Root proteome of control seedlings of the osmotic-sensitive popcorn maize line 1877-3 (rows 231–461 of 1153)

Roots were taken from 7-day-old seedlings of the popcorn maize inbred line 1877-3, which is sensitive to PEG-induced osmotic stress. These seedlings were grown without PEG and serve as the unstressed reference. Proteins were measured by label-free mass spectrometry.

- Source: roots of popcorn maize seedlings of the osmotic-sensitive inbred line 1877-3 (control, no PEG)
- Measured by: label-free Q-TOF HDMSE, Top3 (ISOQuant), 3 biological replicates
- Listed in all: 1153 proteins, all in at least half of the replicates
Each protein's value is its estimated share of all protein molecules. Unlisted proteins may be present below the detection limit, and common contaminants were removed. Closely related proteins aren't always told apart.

gene	name	share (ppm)	found in
COX2	Cytochrome c oxidase subunit 2	1200	3/3
LOC100217069	Nascent polypeptide-associated complex subunit alpha-like protein 3	1200	3/3
LOC100037748	Tr-type G domain-containing protein	1200	3/3
ZEAMMB73_Zm00001d016248	Citrate synthase	1200	3/3
LOC100382075	60S ribosomal protein L4-1	1200	3/3
PHI1	Glucose-6-phosphate isomerase, cytosolic	1200	3/3
LOC100384793	alanine transaminase	1200	3/3
LOC100272866	spermidine synthase	1200	3/3
LOC100285997	shikimate dehydrogenase (NADP(+))	1200	3/3
Zm00014a_044478	ATP citrate synthase	1200	3/3
LOC100284846	NAD-dependent epimerase/dehydratase domain-containing protein	1200	3/3
A0A804PV51	chitinase	1100	3/3
ZEAMMB73_Zm00001d038163	pyruvate_ phosphate dikinase	1100	3/3
A0A804Q433	Mitochondrial-processing peptidase subunit alpha	1100	3/3
ccoaomt1	caffeoyl-CoA O-methyltransferase	1100	3/3
LOC100273601	60S acidic ribosomal protein P0	1100	3/3
LOC100857032	CSD domain-containing protein	1100	3/3
MMT1	Methionine S-methyltransferase	1100	3/3
LOC100217188	Heat shock 70 kDa protein 14	1100	3/3
LOC100273676	dihydroxy-acid dehydratase	1100	3/3
LOC103643996	Aluminum induced protein with YGL and LRDR motifs	1100	3/3
LOC103653216	NTF2 domain-containing protein	1100	3/3
LOC100216970	60S ribosomal protein L12-3	1100	3/3
ZEAMMB73_Zm00001d024014	Zinc finger (C3HC4-type RING finger) family protein	1100	3/3
LOC100274480	Putative desiccation-related protein LEA14	1100	3/3
LOC541888	Aquaporin PIP2-1	1100	3/3
CRT	Calreticulin	1100	3/3
LOC100191222	Triosephosphate isomerase	1100	3/3
LOC103652726	Benzoxazinone synthesis5	1100	3/3
LOC100278319	Cell division cycle protein 48	1100	3/3
LOC100192878	60S ribosomal protein L18	1100	3/3
LOC100193695	Ketol-acid reductoisomerase	1100	3/3
LOC103643028	glycine--tRNA ligase	1100	3/3
A0A804PMF6	Uncharacterized protein	1100	3/3
LOC100192106	Patellin-5	1100	3/3
LOC100280657	Large ribosomal subunit protein uL4 C-terminal domain-containing protein	1100	3/3
LOC100286153	5-methyltetrahydropteroyltriglutamate--homocysteine S-methyltransferase	1100	3/3
LOC100384654	RNA helicase	1100	3/3
LOC100192501	acetyl-CoA C-acyltransferase	1100	3/3
LOC100382449	Aldehyde dehydrogenase	1100	3/3
LOC100502020	Fructose-bisphosphate aldolase	1000	3/3
LOC100304315	Aconitate hydratase	1000	3/3
LOC103645944	4-aminobutyrate--pyruvate transaminase	1000	3/3
LOC100191638	Late embryogenesis abundant protein group 2	1000	3/3
LOC100285201	Aminotransferase class I/classII domain-containing protein	1000	3/3
A0A804N5U4	Jasmonate-induced protein	1000	3/3
PIP1-5	Aquaporin PIP1-5	1000	3/3
A0A9N4AB40	Uncharacterized protein	1000	2/3
ZEAMMB73_Zm00001d035937	Chaperonin 60 subunit beta 2 chloroplastic	1000	3/3
LOC100282862	30S ribosomal protein S4_ chloroplastic	1000	3/3
CPN60II	Chaperonin CPN60-2, mitochondrial	1000	3/3
LOC100191314	60S ribosomal protein L4-1	1000	3/3
LOC541946	Glycine cleavage system P protein	1000	3/3
LOC100284805	10-deacetylbaccatin III 10-O-acetyltransferase	990	3/3
LOC542285	14-3-3-like protein	990	3/3
ZEAMMB73_Zm00001d011487	Isocitrate dehydrogenase	990	3/3
LOC100283392	Glutaredoxin-dependent peroxiredoxin	980	3/3
LOC100283382	Peroxidase	980	3/3
LOC103630368	Guanosine nucleotide diphosphate dissociation inhibitor	980	3/3
LOC103632974	Proteasome subunit beta	980	3/3
LOC100193140	Proteasome subunit alpha type	970	3/3
LOC100282318	NAD(P)H dehydrogenase (quinone)	960	3/3
A0A804PM63	Uncharacterized protein	950	3/3
ZEAMMB73_Zm00001d054089	Putative TCP-1/cpn60 chaperonin family protein isoform 1	950	3/3
LOC100284286	Succinate--CoA ligase	950	3/3
LOC100280823	Triose phosphate isomerase5	950	3/3
ZEAMMB73_Zm00001d014887	Nana plant2	940	3/3
ZEAMMB73_Zm00001d036959	Elongation factor gamma1	940	3/3
LOC100286087	Isoamyl acetate-hydrolyzing esterase	940	3/3
LOC100286168	Uncharacterized protein	940	3/3
LOC100283762	TRASH domain-containing protein	940	3/3
LOC100381658	phosphoglycerate mutase (2_3-diphosphoglycerate-independent)	930	3/3
LOC100191947	Proteasome subunit alpha type	920	3/3
LOC100217157	protein-synthesizing GTPase	920	3/3
ZEAMMB73_Zm00001d006036	Heat shock 70 kDa protein 9 mitochondrial	910	3/3
LOC100283395	26S proteasome non-ATPase regulatory subunit 13	910	3/3
LOC100272801	Trans-cinnamate 4-monooxygenase	910	3/3
LOC100216714	glucan endo-1_3-beta-D-glucosidase	910	3/3
LOC100279930	Succinate dehydrogenase [ubiquinone] flavoprotein subunit_ mitochondrial	910	3/3
LOC100284018	Chalcone-flavonone isomerase family protein	910	3/3
LOC100272979	3-dehydroquinate synthase	910	3/3
LOC100191848	Ras-related protein RABD2c	900	3/3
LOC103627523	tripeptidyl-peptidase II	900	3/3
LOC100284247	Putative mitochondrial-processing peptidase subunit alpha-2 chloroplastic/mitochondrial	900	3/3
LOC118471889	Glutathione S-transferase	890	3/3
GST1	Glutathione S-transferase 1	890	3/3
LOC542631	glutathione transferase	890	3/3
LOC100279472	E1 ubiquitin-activating enzyme	880	3/3
LOC100282190	Pyrophosphate--fructose 6-phosphate 1-phosphotransferase subunit beta	870	3/3
LOC100192102	GDP-mannose 35-epimerase	870	3/3
LOC606443	Aldehyde dehydrogenase domain-containing protein	870	3/3
LOC100272829	Cysteine synthase	870	3/3
LOC100282831	Fe2OG dioxygenase domain-containing protein	860	3/3
LOC542726	Small ribosomal subunit protein uS15 N-terminal domain-containing protein	860	3/3
P80617	Unknown protein from spot 207 of 2D-PAGE of etiolated coleoptile	860	3/3
LOC100284967	VWFA domain-containing protein	860	3/3
ZEAMMB73_Zm00001d010796	Phosphotransferase	860	3/3
ZEAMMB73_Zm00001d023379	Pyruvate kinase	860	3/3
CHI	Chalcone--flavanone isomerase	860	3/3
LOC541944	formate--tetrahydrofolate ligase	860	3/3
LOC100280155	Phospholipase D	860	3/3
ZEAMMB73_Zm00001d016185	Peroxidase	850	3/3
LOC100191408	Heat shock 70 kDa protein_ mitochondrial	850	3/3
Ann6	Annexin	850	3/3
rpl35A	60S ribosomal protein L33-B	840	3/3
ZEAMMB73_Zm00001d031621	5'-methylthioadenosine/S-adenosylhomocysteine nucleosidase 2	840	3/3
LOC100285213	Heat shock 70 kDa protein 14	840	3/3
ESMT1	Methyltransferase	840	3/3
LOC542146	RNA helicase	840	3/3
LOC100280981	Pathogenesis-related protein 10	830	3/3
LOC100282671	T-complex protein 1 subunit epsilon	830	3/3
LOC100192625	60S ribosomal protein L14-1	830	3/3
PDC1	Pyruvate decarboxylase 1	830	3/3
LOC100276369	Aspartate aminotransferase	830	3/3
LOC542483	Pyruvate dehydrogenase E1 component subunit beta	820	3/3
LOC100283445	LL-diaminopimelate aminotransferase	820	3/3
LOC542459	S-(hydroxymethyl)glutathione dehydrogenase	820	3/3
ZEAMMB73_Zm00001d016373	Aminopeptidase	820	3/3
A0A804NTK6	Phenylalanine ammonia-lyase	820	3/3
LOC100286141	Retrotransposon protein SINE subclass	820	3/3
CYP71C4	indole-2-monooxygenase	810	3/3
LOC100280801	40S ribosomal protein S25	810	3/3
LOC103654203	Putative subtilase family protein	810	3/3
LOC100282772	30S ribosomal protein S3_ chloroplastic	800	3/3
A0A804LUD0	14-3-3 domain-containing protein	800	3/3
LOC100193477	T-complex protein 1 subunit zeta	800	3/3
LOC100272625	Fumarylacetoacetate (FAA) hydrolase family	800	3/3
A0A804MDZ4	Tubulin/FtsZ GTPase domain-containing protein	790	3/3
LOC103634830	Glutathione hydrolase	780	3/3
LOC100273624	Tropinone reductase-like protein	780	3/3
LOC100285577	Peroxidase	780	3/3
LOC542369	Catalase	780	3/3
LOC100282885	Elongation factor 1-beta	780	3/3
A0A804LD34	Small ribosomal subunit protein uS2	780	3/3
LOC542653	Cupin type-1 domain-containing protein	770	3/3
LOC100192654	Methanethiol oxidase	770	3/3
LOC100274472	Glutamate-oxaloacetate transaminase5	770	3/3
ZEAMMB73_Zm00001d037521	Acyl-coenzyme A oxidase 4 peroxisomal	770	3/3
ZEAMMB73_Zm00001d045450	3-phosphoshikimate 1-carboxyvinyltransferase	770	3/3
LOC100280624	dihydrolipoyllysine-residue succinyltransferase	770	3/3
ZEAMMB73_Zm00001d012546	Proteasome subunit alpha type	770	3/3
LOC100273684	Importin subunit alpha	760	3/3
ADF3	Actin-depolymerizing factor 3	760	3/3
LOC100383121	Ras-related protein Rab7	760	3/3
LOC100384330	26S proteasome non-ATPase regulatory subunit 2 homolog	760	3/3
LOC100283449	Beta alanine synthase1	750	3/3
ZEAMMB73_Zm00001d044614	Clathrin heavy chain	750	3/3
ZEAMMB73_Zm00001d023218	Clathrin heavy chain	750	3/3
LOC100280688	D-3-phosphoglycerate dehydrogenase	750	3/3
B4FT85	Isochorismate synthase 1	750	3/3
LOC100285342	Short-chain type dehydrogenase/reductase	750	3/3
LOC100283424	Putative carboxylesterase 2	740	3/3
LOC103626513	Translationally-controlled tumor protein	740	3/3
LOC100274039	Early nodulin-like protein 16	740	3/3
LOC542702	phospholipase D	740	3/3
LOC100283693	Legumin-like protein	740	3/3
LOC542519	peptidylprolyl isomerase	740	3/3
LOC100279871	fumarate hydratase	740	3/3
PDI	Protein disulfide-isomerase	730	3/3
A0A804QMV1	ATP synthase subunit beta	730	3/3
RPP2A	Large ribosomal subunit protein P2A	730	3/3
TUBA6	Tubulin alpha-6 chain	720	3/3
GAPC1	Glyceraldehyde-3-phosphate dehydrogenase 1, cytosolic	720	3/3
LOC100282254	60S ribosomal protein L13	720	3/3
LOC100281042	Phenylalanine ammonia-lyase	720	3/3
LOC100191165	3-deoxy-8-phosphooctulonate synthase	720	3/3
LOC100285961	T-complex protein 1 subunit gamma	720	3/3
LOC103653691	60S ribosomal protein L6	720	3/3
LOC100280404	NADH dehydrogenase [ubiquinone] iron-sulfur protein 1 mitochondrial	710	3/3
LOC100192485	Fumarylacetoacetase	710	3/3
LOC100280177	Small ribosomal subunit protein uS8c	710	3/3
LOC100279566	Subtilisin-like protease SBT1.4	710	3/3
LOC100193447	UDP-glucuronate decarboxylase	700	3/3
LOC732740	Serine/threonine-protein phosphatase 2A 65 kDa regulatory subunit A beta isoform	700	3/3
LOC100273650	Putative carboxylesterase 8	700	3/3
LOC100194345	40S ribosomal protein S17-1	700	3/3
ZEAMMB73_Zm00001d014715	Delta-aminolevulinic acid dehydratase	700	3/3
LOC100273405	Elongation factor Tu	700	3/3
LOC100273645	60S ribosomal protein L13	700	3/3
ZEAMMB73_Zm00001d011526	Ribokinase	700	3/3
LOC100279573	Citrate synthase	700	3/3
LOC100274265	dihydropyrimidine dehydrogenase (NADP(+))	700	3/3
LOC100193705	alanine transaminase	700	3/3
LOC100279996	Beta-D-xylosidase 4	700	3/3
RPS11	Small ribosomal subunit protein uS17	700	3/3
LOC100191617	Glycosyltransferase	690	3/3
ZEAMMB73_Zm00001d048091	ATP synthase subunit gamma	690	3/3
ZEAMMB73_Zm00001d026642	DNA binding activity3	680	3/3
LOC100383599	Dihydrolipoyl dehydrogenase	680	3/3
LOC541810	Coatomer subunit delta	680	3/3
LOC103641407	Putative WD40-like beta propeller repeat family protein	680	3/3
LOC100191966	Uncharacterized protein	680	3/3
LOC100284305	ADP/ATP translocase	680	3/3
LOC100272855	T-complex protein 1 subunit eta	680	3/3
LOC100281695	3-hydroxyacyl-CoA dehydrogenase	680	3/3
LOC100193220	Putative aldehyde dehydrogenase MIS1	680	3/3
LOC100191549	Glutamate decarboxylase	680	3/3
LOC100192778	60S ribosomal protein L22-2	680	3/3
LOC103640907	Alanine--tRNA ligase	680	3/3
LOC100192829	Enoyl-[acyl-carrier-protein] reductase	670	3/3
LOC100285108	Histidine kinase/HSP90-like ATPase domain-containing protein	670	3/3
LOC100283444	aspartate--tRNA ligase	670	3/3
LOC100217166	MPN domain-containing protein	670	3/3
LOC103652905	Protein transport protein SEC23	660	3/3
ZEAMMB73_Zm00001d053715	Glycosyltransferase	660	3/3
ZEAMMB73_Zm00001d033591	Heat shock 70 kDa protein 6 chloroplastic	660	3/3
LOC100286309	Tr-type G domain-containing protein	660	3/3
LOC103627358	glycerophosphodiester phosphodiesterase	660	3/3
LOC100283015	S-methyl-5-thioribose kinase	660	3/3
ZEAMMB73_Zm00001d012173	fructokinase	660	3/3
rf2c	Aldehyde dehydrogenase3	650	3/3
LOC103633249	Isocitrate lyase	650	3/3
LOC100217040	Isovaleryl-CoA dehydrogenase_ mitochondrial	650	3/3
LOC103630689	threonine synthase	650	3/3
ZEAMMB73_Zm00001d028426	40S ribosomal protein S20-1	650	3/3
LOC100284027	Carnitine racemase/ catalytic	650	3/3
LOC100282105	Proteasome subunit beta	640	3/3
LOC100191912	60S ribosomal protein L13a-1	640	3/3
LOC100281806	Heat shock cognate 70 kDa protein 2	640	3/3
LOC100275494	Rhodanese domain-containing protein	640	3/3
LOC100191900	Glyceraldehyde-3-phosphate dehydrogenase	640	3/3
LOC100217217	thioredoxin-dependent peroxiredoxin	640	3/3
A0A804QZ77	3-oxoacyl-[acyl-carrier-protein] synthase	630	3/3
LOC100275557	NADH:ubiquinone reductase (non-electrogenic)	630	3/3
LOC100282124	Peroxidase	630	3/3
C4J473	oligopeptidase A	630	3/3
ZEAMMB73_Zm00001d036565	40S ribosomal protein S14	620	3/3
PYL2	Abscisic acid receptor PYR1	620	3/3
LOC100191460	phosphoenolpyruvate carboxylase	620	3/3
LOC103648195	NAD(P)-binding Rossmann-fold superfamily protein	620	3/3
LOC100382493	CCT-theta	620	3/3